**PI 16:0_20:4;O3**

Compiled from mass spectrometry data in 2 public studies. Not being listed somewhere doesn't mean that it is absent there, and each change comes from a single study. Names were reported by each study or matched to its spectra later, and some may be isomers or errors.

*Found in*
- MDA-MB-231 cells (Homo sapiens): 1 study

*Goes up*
- 1 µM compound 1 (2 h) vs DMSO [human MDA-MB-231 breast cancer cells]: 3.1x (n=3)
- 3 µM compound 1 (2 h) vs DMSO [human MDA-MB-231 breast cancer cells]: 4x (n=3)
- 10 µM compound 1 (2 h) vs DMSO [human MDA-MB-231 breast cancer cells]: 7.3x (n=3)
- 1 µM compound 2 (2 h) vs DMSO [human MDA-MB-231 breast cancer cells]: 2.5x (n=3); this study has 2 more such comparisons

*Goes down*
- Zeb1 knockdown vs control shRNA, 1 µM RSL3, 2 h [human MDA-MB-231 breast cancer cells]: 3.7x (n=3)